PP_3558 (Amino acid transporter, periplasmic amino acid-binding protein, putative), Pseudomonas putida

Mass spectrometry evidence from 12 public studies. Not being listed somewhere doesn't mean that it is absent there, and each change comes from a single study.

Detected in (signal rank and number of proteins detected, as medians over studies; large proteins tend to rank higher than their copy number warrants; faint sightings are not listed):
- cultured cells — rank 900 of 2100 (11 studies, middle half 570 to 1100)

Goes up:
- Pseudomonas putida KT2440 CRISPRi strains engineered for isoprenol production | CRISPRi PP_0813+PP_0814+PP_0815 vs control strain | 2.7x (n=3)
- Pseudomonas putida KT2440 CRISPRi strains engineered for isoprenol production | CRISPRi PP_0814+PP_0815+PP_1506 vs control strain | 6.2x (n=3)

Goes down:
- Pseudomonas putida KT2440 strain HGL0640 cultured in M9 glucose medium | isoprenol vs no isoprenol | 2.7x (n=3)
- Pseudomonas putida KT2440 CRISPRi strains engineered for isoprenol production | CRISPRi PP_0368+PP_0751+PP_4189 vs control strain | quantified only in control (n=3)

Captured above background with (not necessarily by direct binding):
- Pseudomonas putida KT2440 cells labeled in situ and enriched on streptavidin | PQQ2 probe vs native PQQ | 2.3x (n=4)